DUF4494 domain-containing protein (BT_1331), Bacteroides thetaiotaomicron

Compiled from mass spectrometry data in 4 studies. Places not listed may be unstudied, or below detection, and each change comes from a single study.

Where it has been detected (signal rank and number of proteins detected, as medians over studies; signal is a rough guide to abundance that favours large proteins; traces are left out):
- cultured cells	rank 320 of 1900 (4 studies, 120 to 510)
- cultured cells (Bacteroides thetaiotaomicron with Agathobacter rectalis)	rank 500 of 2000 (1 study)

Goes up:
- BT1221 (G6PDH) deletion vs wild type [whole cells of Bacteroides thetaiotaomicron VPI-5482]: 2× (n=6)

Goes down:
- egg-white protein vs glucose as sole carbon source [Bacteroides thetaiotaomicron VPI-5482 cultures in minimal medium]: 1.7× (n=3)